Blood plasma proteome of wild Rufous-collared sparrows (Zonotrichia capensis) from Atacama Desert valleys

Blood plasma was collected from wild Rufous-collared sparrows living in valleys of the Atacama Desert in Chile, sampled across seasons and sites. The proteins were identified by liquid chromatography tandem mass spectrometry. Peptides were matched mainly to protein sequences of the zebra finch, a related songbird. Samples from all seasons and valleys are pooled here to describe the plasma as a whole.

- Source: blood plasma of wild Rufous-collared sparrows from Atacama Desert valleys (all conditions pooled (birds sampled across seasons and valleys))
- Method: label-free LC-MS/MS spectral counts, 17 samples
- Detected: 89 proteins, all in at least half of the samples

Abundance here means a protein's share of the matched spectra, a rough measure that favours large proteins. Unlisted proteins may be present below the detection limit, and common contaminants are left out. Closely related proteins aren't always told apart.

rank	gene_or_accession	protein_name	organism	amount (%)	detected_in
1	XP_002192332.2	serum albumin	Taeniopygia guttata	21	17/17
2	ACH45717.1	putative apolipoprotein A-I	Taeniopygia guttata	14	17/17
3	AFI56239.1	hemoglobin subunit alpha-D	Zonotrichia capensis	6.7	17/17
4	XP_002192726.2	ovotransferrin-like	Taeniopygia guttata	6.6	17/17
5	AFI56234.1	hemoglobin subunit alpha-A	Zonotrichia capensis	5.4	17/17
6	XP_002190217.2	alpha-2-macroglobulin	Taeniopygia guttata	3.9	17/17
7	ACH44973.1	putative beta-globin	Taeniopygia guttata	3.8	17/17
8	XP_002188662.1	gelsolin	Taeniopygia guttata	3.1	17/17
9	XP_002189747.1	fatty acyl-CoA hydrolase precursor, medium chain-like	Taeniopygia guttata	2.1	17/17
10	NP_001257909.1	glutathione peroxidase 3 (plasma) precursor	Taeniopygia guttata	2	17/17
11	XP_002190101.1	inter-alpha-trypsin inhibitor heavy chain H2	Taeniopygia guttata	1.9	17/17
12	XP_004176850.1	kininogen-1	Taeniopygia guttata	1.8	17/17
13	XP_002198584.1	fibrinogen alpha chain	Taeniopygia guttata	1.6	17/17
14	XP_002190399.1	plasminogen-like	Taeniopygia guttata	1.6	17/17
15	XP_002196458.1	fibrinogen beta chain	Taeniopygia guttata	1.4	16/17
16	XP_002196471.2	fibrinogen gamma chain	Taeniopygia guttata	1.2	16/17
17	XP_002197740.1	vitronectin	Taeniopygia guttata	1.1	17/17
18	XP_002189679.2	fibronectin	Taeniopygia guttata	1	17/17
19	XP_004186242.1	LOW QUALITY PROTEIN: serpin peptidase inhibitor, clade C (antithrombin), member 1	Taeniopygia guttata	0.73	17/17
20	XP_002194461.2	ovoinhibitor-like	Taeniopygia guttata	0.7	17/17
21	XP_002191423.2	inter-alpha-trypsin inhibitor heavy chain H3 isoform 1	Taeniopygia guttata	0.7	17/17
22	XP_002191398.2	inter-alpha-trypsin inhibitor heavy chain H4	Taeniopygia guttata	0.69	17/17
23	XP_004176848.1	fetuin-B	Taeniopygia guttata	0.67	17/17
24	ACH43782.1	putative hemoglobin alpha-D chain	Taeniopygia guttata	0.65	17/17
25	ACH44830.1			0.6	17/17
26	ACH45718.1	putative apolipoprotein A-I	Taeniopygia guttata	0.6	17/17
27	XP_002198813.1	prothrombin	Taeniopygia guttata	0.59	17/17
28	XP_002200216.1	alpha-1-antitrypsin-like	Taeniopygia guttata	0.52	17/17
29	XP_002200404.2	complement C3-like, partial	Taeniopygia guttata	0.5	17/17
30	XP_002190277.1	retinol-binding protein 4	Taeniopygia guttata	0.49	17/17
31	XP_004176816.1	alpha-2-HS-glycoprotein	Taeniopygia guttata	0.49	17/17
32	XP_002194695.2	complement C4-like	Taeniopygia guttata	0.48	15/17
33	XP_004175032.1	LOW QUALITY PROTEIN: apolipoprotein B-100	Taeniopygia guttata	0.47	14/17
34	XP_002187830.1	complement C5	Taeniopygia guttata	0.46	17/17
35	XP_002190354.2	alpha-2-macroglobulin-like protein 1-like	Taeniopygia guttata	0.41	17/17
36	XP_002195161.2	complement factor I	Taeniopygia guttata	0.4	17/17
37	XP_004176849.1	histidine-rich glycoprotein	Taeniopygia guttata	0.35	17/17
38	XP_002191046.2	alpha-2-macroglobulin-like, partial	Taeniopygia guttata	0.33	17/17
39	XP_002193012.2	complement component C9	Taeniopygia guttata	0.3	16/17
40	XP_002186576.1	lumican	Taeniopygia guttata	0.27	17/17
41	XP_002197982.2	cholesteryl ester transfer protein	Taeniopygia guttata	0.25	14/17
42	XP_002197857.1	beta-2-glycoprotein 1	Taeniopygia guttata	0.25	17/17
43	XP_002191969.1	pantetheinase	Taeniopygia guttata	0.23	16/17
44	XP_002198294.1	phosphatidylcholine-sterol acyltransferase-like	Taeniopygia guttata	0.22	16/17
45	ACH44209.1	putative immunoglobulin lambda light chain	Taeniopygia guttata	0.2	14/17
46	XP_002199833.1	carbonic anhydrase 2	Taeniopygia guttata	0.2	16/17
47	ACH44968.1			0.2	16/17
48	AAL01535.1	serum albumin, partial	Taeniopygia guttata	0.18	17/17
49	XP_004175940.1	uncharacterized protein LOC100229139	Taeniopygia guttata	0.15	14/17
50	XP_002199169.1	tetranectin	Taeniopygia guttata	0.15	14/17
51	ACH43689.1			0.15	14/17
52	XP_002188320.1	ceruloplasmin	Taeniopygia guttata	0.15	13/17
53	XP_002190600.1	angiotensinogen	Taeniopygia guttata	0.13	16/17
54	XP_002195916.1	actin, cytoplasmic type 5-like	Taeniopygia guttata	0.13	16/17
55	XP_002200221.2	alpha-1-antiproteinase 2-like	Taeniopygia guttata	0.13	12/17
56	XP_004175972.1	histone H5-like	Taeniopygia guttata	0.13	17/17
57	XP_002195948.2	peroxisomal biogenesis factor 3, partial	Taeniopygia guttata	0.13	9/17
58	XP_004175822.1	LOW QUALITY PROTEIN: coagulation factor IX	Taeniopygia guttata	0.13	14/17
59	XP_004175369.1	LOW QUALITY PROTEIN: fibulin-1	Taeniopygia guttata	0.12	16/17
60	XP_002194515.2	complement component C8 beta chain	Taeniopygia guttata	0.11	15/17
61	XP_002190185.2	vitamin K-dependent protein S	Taeniopygia guttata	0.11	16/17
62	XP_004177002.1	protein AMBP-like	Taeniopygia guttata	0.11	17/17
63	XP_004174561.1	plasma protease C1 inhibitor	Taeniopygia guttata	0.11	13/17
64	NP_001232109.1	putative tubulin alpha-2 chain variant 2	Taeniopygia guttata	0.11	9/17
65	XP_002193225.2	tubulointerstitial nephritis antigen	Taeniopygia guttata	0.11	12/17
66	XP_002193962.2	proactivator polypeptide	Taeniopygia guttata	0.1	14/17
67	ACH44109.1			0.099	14/17
68	XP_002187811.1	multiple inositol polyphosphate phosphatase 1	Taeniopygia guttata	0.094	15/17
69	XP_002200214.1	alpha-1-antiproteinase 2-like	Taeniopygia guttata	0.094	9/17
70	XP_002191421.1	coagulation factor X-like	Taeniopygia guttata	0.093	14/17
71	XP_002194486.2	complement receptor type 1-like	Taeniopygia guttata	0.088	13/17
72	XP_002200608.1	heat shock protein HSP 90-alpha	Taeniopygia guttata	0.086	16/17
73	XP_004176287.1	LOW QUALITY PROTEIN: cadherin-1	Taeniopygia guttata	0.084	13/17
74	XP_002195736.1	heat shock cognate 71 kDa protein	Taeniopygia guttata	0.083	11/17
75	XP_002188267.2	IgGFc-binding protein-like	Taeniopygia guttata	0.083	11/17
76	XP_002192647.2	complement C1r subcomponent	Taeniopygia guttata	0.082	15/17
77	XP_002190806.1	elongation factor 1-alpha 1	Taeniopygia guttata	0.078	14/17
78	XP_002193253.2	complement component C7	Taeniopygia guttata	0.073	11/17
79	NP_001185539.1	glyceraldehyde-3-phosphate dehydrogenase	Taeniopygia guttata	0.072	11/17
80	XP_004175650.1	fetuin-B-like, partial	Taeniopygia guttata	0.066	11/17
81	XP_002195207.2	hepatocyte growth factor activator	Taeniopygia guttata	0.058	12/17
82	XP_002192370.1	coagulation factor XIII B chain	Taeniopygia guttata	0.056	12/17
83	XP_002192134.2	pyruvate kinase muscle isozyme-like	Taeniopygia guttata	0.054	12/17
84	XP_002192339.2	complement factor H	Taeniopygia guttata	0.052	11/17
85	XP_002190347.1	transferrin receptor protein 1	Taeniopygia guttata	0.049	11/17
86	ACH45917.1	putative hemoglobin alpha	Taeniopygia guttata	0.044	9/17
87	XP_002200476.2	ectonucleotide pyrophosphatase/phosphodiesterase family member 2	Taeniopygia guttata	0.041	9/17
88	XP_002189963.1	fatty acyl-CoA hydrolase precursor, medium chain-like	Taeniopygia guttata	0.037	9/17
89	XP_002191841.2	insulin-like growth factor-binding protein complex acid labile subunit	Taeniopygia guttata	0.033	9/17

Serum albumin and apolipoprotein A-I lead the list, followed by the avian transferrin (listed as ovotransferrin-like), alpha-2-macroglobulin, fibrinogen chains and several inter-alpha-trypsin inhibitor heavy chains, as expected for plasma. Hemoglobin alpha and beta chains are also prominent, likely reflecting some red cell lysis during sampling. Protein names come from zebra finch sequences, so some may not match the sparrow proteins exactly.